== Rattus norvegicus Catsperg – Cation channel sperm associated auxiliary subunit gamma ==

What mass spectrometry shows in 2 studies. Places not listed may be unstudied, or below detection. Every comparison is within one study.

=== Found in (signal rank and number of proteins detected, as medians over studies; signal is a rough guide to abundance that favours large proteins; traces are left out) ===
- spermatocytes	#1500 of 4300 (1 study)
- spermatids	#2400 of 4200 (1 study)
- testis	#3600 of 5600 (1 study)